**Equus caballus Dynactin subunit 1 (DCTN1) [A0A3Q2GX47]**

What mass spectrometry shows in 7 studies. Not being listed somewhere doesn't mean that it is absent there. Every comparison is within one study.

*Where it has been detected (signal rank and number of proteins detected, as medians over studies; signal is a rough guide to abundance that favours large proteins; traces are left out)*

* myofibroblasts	rank 330 of 3200 (1 study)
* right ventricle	rank 640 of 4600 (1 study)
* right atrium	rank 620 of 3900 (2 studies, 510 to 730)
* left ventricle	rank 690 of 3600 (2 studies, 670 to 710)
* dental pulp	rank 400 of 880 (1 study)
* superficial digital flexor tendon	rank 1300 of 4600 (1 study)
* deep digital flexor tendon	rank 1300 of 3900 (1 study)
* common digital extensor tendon	rank 1300 of 3800 (1 study)
* left atrium	rank 1100 of 3100 (3 studies, 540 to 1200)
* articular cartilage	rank 1500 of 3000 (1 study)